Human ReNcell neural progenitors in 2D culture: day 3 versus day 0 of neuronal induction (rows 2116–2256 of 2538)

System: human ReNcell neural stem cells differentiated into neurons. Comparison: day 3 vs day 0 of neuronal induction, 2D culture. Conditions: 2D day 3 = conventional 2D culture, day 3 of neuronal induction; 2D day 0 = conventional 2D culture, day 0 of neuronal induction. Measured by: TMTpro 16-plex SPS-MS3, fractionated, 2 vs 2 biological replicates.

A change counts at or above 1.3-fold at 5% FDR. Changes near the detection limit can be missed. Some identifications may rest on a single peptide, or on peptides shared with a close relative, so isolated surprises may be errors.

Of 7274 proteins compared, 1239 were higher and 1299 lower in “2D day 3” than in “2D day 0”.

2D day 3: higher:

| symbol | accession | description | factor | consistent replicates | q |
| --- | --- | --- | --- | --- | --- |
| OR1M1 | Q8NGA1 | Olfactory receptor 1M1 | 1.5x | 2/2 | 0.05 |
| ELMO2 | Q96JJ3 | Engulfment and cell motility protein 2 | 1.5x | 2/2 | 0.03 |
| HIP1 | O00291 | Huntingtin-interacting protein 1 | 1.5x | 2/2 | 0.02 |
| BBS10 | Q8TAM1 | BBSome complex assembly protein BBS10 | 1.4x | 2/2 | 0.05 |
| DAP | P51397 | Death-associated protein 1 | 1.4x | 2/2 | 0.02 |
| PCDH15 | Q96QU1 | Protocadherin-15 | 1.4x | 2/2 | 0.05 |
| DPYSL3 | Q14195 | Dihydropyrimidinase-related protein 3 | 1.4x | 2/2 | 0.03 |
| PLEKHA5 | Q9HAU0 | Pleckstrin homology domain-containing family A member 5 | 1.4x | 2/2 | 0.02 |
| MAP1S | Q66K74 | Microtubule-associated protein 1S | 1.4x | 2/2 | 0.04 |
| DAPK1 | P53355 | Death-associated protein kinase 1 | 1.4x | 2/2 | 0.04 |
| EIPR1 | Q53HC9 | EARP and GARP complex-interacting protein 1 | 1.4x | 2/2 | 0.03 |
| TRAPPC8 | Q9Y2L5 | Trafficking protein particle complex subunit 8 | 1.4x | 2/2 | 0.03 |
| KDM5B | Q9UGL1 | Lysine-specific demethylase 5B | 1.4x | 2/2 | 0.02 |
| MFSD10 | Q14728 | Major facilitator superfamily domain-containing protein 10 | 1.4x | 2/2 | 0.04 |
| AP1S2 | P56377 | AP-1 complex subunit sigma-2 | 1.4x | 2/2 | 0.03 |
| CHID1 | Q9BWS9 | Chitinase domain-containing protein 1 | 1.4x | 2/2 | 0.04 |
| RABGAP1 | Q9Y3P9 | Rab GTPase-activating protein 1 | 1.4x | 2/2 | 0.03 |
| PACS1 | Q6VY07 | Phosphofurin acidic cluster sorting protein 1 | 1.4x | 2/2 | 0.03 |
| VPS26B | Q4G0F5 | Vacuolar protein sorting-associated protein 26B | 1.4x | 2/2 | 0.04 |
| SETD1B | Q9UPS6 | Histone-lysine N-methyltransferase SETD1B | 1.4x | 2/2 | 0.04 |
| DAB2IP | Q5VWQ8 | Disabled homolog 2-interacting protein | 1.4x | 2/2 | 0.01 |
| SUGP2 | Q8IX01 | SURP and G-patch domain-containing protein 2 | 1.4x | 2/2 | 0.03 |
| TARS3 | A2RTX5 | Threonine--tRNA ligase 2, cytoplasmic | 1.4x | 2/2 | 0.04 |
| ALG12 | Q9BV10 | Dol-P-Man:Man(7)GlcNAc(2)-PP-Dol alpha-1,6-mannosyltransferase | 1.4x | 2/2 | 0.04 |
| CERCAM | Q5T4B2 | Inactive glycosyltransferase 25 family member 3 | 1.4x | 2/2 | 0.03 |
| PTPN11 | Q06124 | Tyrosine-protein phosphatase non-receptor type 11 | 1.4x | 2/2 | 0.03 |
| VEZT | Q9HBM0 | Vezatin | 1.4x | 2/2 | 0.03 |
| PREX1 | Q8TCU6 | Phosphatidylinositol 3,4,5-trisphosphate-dependent Rac exchanger 1 protein | 1.4x | 2/2 | 0.02 |
| ATRN | O75882 | Attractin | 1.4x | 2/2 | 0.03 |
| PIP4K2A | P48426 | Phosphatidylinositol 5-phosphate 4-kinase type-2 alpha | 1.4x | 2/2 | 0.04 |
| WASH2P | Q6VEQ5 | WAS protein family homolog 2 | 1.4x | 2/2 | 0.03 |
| GSTK1 | Q9Y2Q3 | Glutathione S-transferase kappa 1 | 1.4x | 2/2 | 0.04 |
| SCP2 | P22307 | Sterol carrier protein 2 | 1.4x | 2/2 | 0.03 |
| ZER1 | Q7Z7L7 | Protein zer-1 homolog | 1.4x | 2/2 | 0.03 |
| HSDL1 | Q3SXM5 | Inactive hydroxysteroid dehydrogenase-like protein 1 | 1.4x | 2/2 | 0.04 |
| BABAM2 | Q9NXR7 | BRISC and BRCA1-A complex member 2 | 1.4x | 2/2 | 0.04 |
| FKBP9 | O95302 | Peptidyl-prolyl cis-trans isomerase FKBP9 | 1.4x | 2/2 | 0.03 |
| TRIQK | Q629K1 | Triple QxxK/R motif-containing protein | 1.4x | 2/2 | 0.04 |
| VAPB | O95292 | Vesicle-associated membrane protein-associated protein B/C | 1.4x | 2/2 | 0.03 |
| PDLIM5 | Q96HC4 | PDZ and LIM domain protein 5 | 1.4x | 2/2 | 0.03 |
| NUDT12 | Q9BQG2 | NAD-capped RNA hydrolase NUDT12 | 1.4x | 2/2 | 0.02 |
| NADK2 | Q4G0N4 | NAD kinase 2, mitochondrial | 1.4x | 2/2 | 0.05 |
| MTSS1 | O43312 | Protein MTSS 1 | 1.4x | 2/2 | 0.04 |
| FAM81A | Q8TBF8 | Protein FAM81A | 1.4x | 2/2 | 0.04 |
| CHMP6 | Q96FZ7 | Charged multivesicular body protein 6 | 1.4x | 2/2 | 0.03 |
| ALDH9A1 | P49189 | 4-trimethylaminobutyraldehyde dehydrogenase | 1.4x | 2/2 | 0.05 |
| RAB27B | O00194 | Ras-related protein Rab-27B | 1.4x | 2/2 | 0.04 |
| SPECC1 | Q5M775 | Cytospin-B | 1.4x | 2/2 | 0.03 |
| ZNF423 | Q2M1K9 | Zinc finger protein 423 | 1.4x | 2/2 | 0.02 |
| XPR1 | Q9UBH6 | Solute carrier family 53 member 1 | 1.4x | 2/2 | 0.03 |
| MYO5C | Q9NQX4 | Unconventional myosin-Vc | 1.4x | 2/2 | 0.03 |
| MTMR10 | Q9NXD2 | Myotubularin-related protein 10 | 1.4x | 2/2 | 0.03 |
| IDH2 | P48735 | Isocitrate dehydrogenase [NADP], mitochondrial | 1.4x | 2/2 | 0.04 |
| OLFM2 | O95897 | Noelin-2 | 1.4x | 2/2 | 0.03 |
| FBXL17 | Q9UF56 | F-box/LRR-repeat protein 17 | 1.4x | 2/2 | 0.04 |
| CAMKV | Q8NCB2 | CaM kinase-like vesicle-associated protein | 1.4x | 2/2 | 0.03 |
| TBC1D9B | Q66K14 | TBC1 domain family member 9B | 1.4x | 2/2 | 0.05 |
| MARCKSL1 | P49006 | MARCKS-related protein | 1.4x | 2/2 | 0.02 |
| AHNAK2 | Q8IVF2 | Protein AHNAK2 | 1.4x | 2/2 | 0.04 |
| STMN3 | Q9NZ72 | Stathmin-3 | 1.4x | 2/2 | 0.02 |
| KIF5C | O60282 | Kinesin heavy chain isoform 5C | 1.4x | 2/2 | 0.04 |
| STX7 | O15400 | Syntaxin-7 | 1.4x | 2/2 | 0.03 |
| PDCL | Q13371 | Phosducin-like protein | 1.4x | 2/2 | 0.04 |
| RRAGB | Q5VZM2 | Ras-related GTP-binding protein B | 1.4x | 2/2 | 0.04 |
| CASK | O14936 | Peripheral plasma membrane protein CASK | 1.4x | 2/2 | 0.04 |
| PTPMT1 | Q8WUK0 | Phosphatidylglycerophosphatase and protein-tyrosine phosphatase 1 | 1.4x | 2/2 | 0.04 |
| BORCS6 | Q96GS4 | BLOC-1-related complex subunit 6 | 1.4x | 2/2 | 0.04 |
| STX12 | Q86Y82 | Syntaxin-12 | 1.4x | 2/2 | 0.04 |
| SNX18 | Q96RF0 | Sorting nexin-18 | 1.4x | 2/2 | 0.04 |
| IDS | P22304 | Iduronate 2-sulfatase | 1.4x | 2/2 | 0.05 |

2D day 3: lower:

| symbol | protein id | protein name | factor | consistent replicates | q |
| --- | --- | --- | --- | --- | --- |
| MAP2K7 | O14733 | Dual specificity mitogen-activated protein kinase kinase 7 | 1.4x | 2/2 | 0.02 |
| UBAP2L | Q14157 | Ubiquitin-associated protein 2-like | 1.4x | 2/2 | 0.02 |
| DAZAP1 | Q96EP5 | DAZ-associated protein 1 | 1.4x | 2/2 | 0.03 |
| PFAS | O15067 | Phosphoribosylformylglycinamidine synthase | 1.4x | 2/2 | 0.02 |
| MICA | Q29983 | MHC class I polypeptide-related sequence A | 1.4x | 2/2 | 0.03 |
| EXOC6 | Q8TAG9 | Exocyst complex component 6 | 1.4x | 2/2 | 0.01 |
| EIF4E | P06730 | Eukaryotic translation initiation factor 4E | 1.4x | 2/2 | 0.04 |
| BOD1L1 | Q8NFC6 | Biorientation of chromosomes in cell division protein 1-like 1 | 1.4x | 2/2 | 0.03 |
| EBNA1BP2 | Q99848 | Probable rRNA-processing protein EBP2 | 1.4x | 2/2 | 0.02 |
| PFDN5 | Q99471 | Prefoldin subunit 5 | 1.4x | 2/2 | 0.02 |
| BAG6 | P46379 | Large proline-rich protein BAG6 | 1.4x | 2/2 | 0.02 |
| LDHA | P00338 | L-lactate dehydrogenase A chain | 1.4x | 2/2 | 0.02 |
| RBM27 | Q9P2N5 | RNA-binding protein 27 | 1.4x | 2/2 | 0.02 |
| EIF3E | P60228 | Eukaryotic translation initiation factor 3 subunit E | 1.4x | 2/2 | 0.02 |
| MAEA | Q7L5Y9 | E3 ubiquitin-protein transferase MAEA | 1.4x | 2/2 | 0.05 |
| TCP1 | P17987 | T-complex protein 1 subunit alpha | 1.4x | 2/2 | 0.02 |
| PPIL2 | Q13356 | RING-type E3 ubiquitin-protein ligase PPIL2 | 1.4x | 2/2 | 0.04 |
| SMC5 | Q8IY18 | Structural maintenance of chromosomes protein 5 | 1.4x | 2/2 | 0.02 |
| NFIC | P08651 | Nuclear factor 1 C-type | 1.4x | 2/2 | 0.03 |
| PRPS2 | P11908 | Ribose-phosphate pyrophosphokinase 2 | 1.4x | 2/2 | 0.02 |
| EIF4A3 | P38919 | Eukaryotic initiation factor 4A-III | 1.4x | 2/2 | 0.02 |
| CLK4 | Q9HAZ1 | Dual specificity protein kinase CLK4 | 1.4x | 2/2 | 0.04 |
| RPS28 | P62857 | Small ribosomal subunit protein eS28 | 1.4x | 2/2 | 0.02 |
| STK10 | O94804 | Serine/threonine-protein kinase 10 | 1.4x | 2/2 | 0.02 |
| NKRF | O15226 | NF-kappa-B-repressing factor | 1.4x | 2/2 | 0.05 |
| GTF2H5 | Q6ZYL4 | General transcription factor IIH subunit 5 | 1.4x | 2/2 | 0.03 |
| PAF1 | Q8N7H5 | RNA polymerase II-associated factor 1 homolog | 1.4x | 2/2 | 0.02 |
| EIF2A | Q9BY44 | Eukaryotic translation initiation factor 2A | 1.4x | 2/2 | 0.02 |
| TWNK | Q96RR1 | Twinkle mtDNA helicase | 1.4x | 2/2 | 0.03 |
| TANGO6 | Q9C0B7 | Transport and Golgi organization protein 6 homolog | 1.4x | 2/2 | 0.04 |
| SESN2 | P58004 | Sestrin-2 | 1.4x | 2/2 | 0.03 |
| MRPL14 | Q6P1L8 | Large ribosomal subunit protein uL14m | 1.4x | 2/2 | 0.02 |
| CCT3 | P49368 | T-complex protein 1 subunit gamma | 1.4x | 2/2 | 0.02 |
| HSPA9 | P38646 | Stress-70 protein, mitochondrial | 1.4x | 2/2 | 0.03 |
| STX10 | O60499 | Syntaxin-10 | 1.4x | 2/2 | 0.04 |
| GSPT1 | P15170 | Eukaryotic peptide chain release factor GTP-binding subunit ERF3A | 1.4x | 2/2 | 0.03 |
| WDR55 | Q9H6Y2 | WD repeat-containing protein 55 | 1.4x | 2/2 | 0.03 |
| ETF1 | P62495 | Eukaryotic peptide chain release factor subunit 1 | 1.4x | 2/2 | 0.02 |
| ABCE1 | P61221 | ATP-binding cassette sub-family E member 1 | 1.4x | 2/2 | 0.03 |
| MKNK1 | Q9BUB5 | MAP kinase-interacting serine/threonine-protein kinase 1 | 1.4x | 2/2 | 0.05 |
| MTERF4 | Q7Z6M4 | Transcription termination factor 4, mitochondrial | 1.4x | 2/2 | 0.02 |
| TRMT10A | Q8TBZ6 | tRNA methyltransferase 10 homolog A | 1.4x | 2/2 | 0.02 |
| FAM117B | Q6P1L5 | Protein FAM117B | 1.4x | 2/2 | 0.02 |
| SUGT1 | Q9Y2Z0 | Protein SGT1 homolog | 1.4x | 2/2 | 0.03 |
| CPNE7 | Q9UBL6 | Copine-7 | 1.4x | 2/2 | 0.03 |
| TXNIP | Q9H3M7 | Thioredoxin-interacting protein | 1.4x | 2/2 | 0.03 |
| MTA2 | O94776 | Metastasis-associated protein MTA2 | 1.4x | 2/2 | 0.03 |
| MEAF6 | Q9HAF1 | Chromatin modification-related protein MEAF6 | 1.4x | 2/2 | 0.05 |
| PWP1 | Q13610 | Periodic tryptophan protein 1 homolog | 1.4x | 2/2 | 0.03 |
| RBM34 | P42696 | RNA-binding protein 34 | 1.4x | 2/2 | 0.02 |
| PAPOLG | Q9BWT3 | Poly(A) polymerase gamma | 1.4x | 2/2 | 0.03 |
| NUP188 | Q5SRE5 | Nucleoporin NUP188 | 1.4x | 2/2 | 0.02 |
| DDX27 | Q96GQ7 | Probable ATP-dependent RNA helicase DDX27 | 1.4x | 2/2 | 0.02 |
| MRPS26 | Q9BYN8 | Small ribosomal subunit protein mS26 | 1.4x | 2/2 | 0.05 |
| HNRNPF | P52597 | Heterogeneous nuclear ribonucleoprotein F | 1.4x | 2/2 | 0.02 |
| LRRFIP1 | Q32MZ4 | Leucine-rich repeat flightless-interacting protein 1 | 1.4x | 2/2 | 0.02 |
| GCFC2 | P16383 | Intron Large complex component GCFC2 | 1.4x | 2/2 | 0.02 |
| RPLP0 | P05388 | Large ribosomal subunit protein uL10 | 1.4x | 2/2 | 0.02 |
| RPRD1A | Q96P16 | Regulation of nuclear pre-mRNA domain-containing protein 1A | 1.4x | 2/2 | 0.02 |
| PFDN2 | Q9UHV9 | Prefoldin subunit 2 | 1.4x | 2/2 | 0.03 |
| WBP4 | O75554 | WW domain-binding protein 4 | 1.4x | 2/2 | 0.02 |
| RPL12 | P30050 | Large ribosomal subunit protein uL11 | 1.4x | 2/2 | 0.02 |
| PRRC2C | Q9Y520 | Protein PRRC2C | 1.4x | 2/2 | 0.05 |
| MRPS21 | P82921 | Small ribosomal subunit protein bS21m | 1.4x | 2/2 | 0.04 |
| GART | P22102 | Trifunctional purine biosynthetic protein adenosine-3 | 1.4x | 2/2 | 0.03 |
| PDE8A | O60658 | High affinity cAMP-specific and IBMX-insensitive 3',5'-cyclic phosphodiesterase 8A | 1.4x | 2/2 | 0.03 |
| FBXO7 | Q9Y3I1 | F-box only protein 7 | 1.4x | 2/2 | 0.03 |
| RPSA | P08865 | Small ribosomal subunit protein uS2 | 1.4x | 2/2 | 0.04 |
| DHX8 | Q14562 | ATP-dependent RNA helicase DHX8 | 1.4x | 2/2 | 0.02 |
| TLCD1 | Q96CP7 | TLC domain-containing protein 1 | 1.4x | 2/2 | 0.05 |
| SERF2 | P84101 | Small EDRK-rich factor 2 | 1.4x | 2/2 | 0.05 |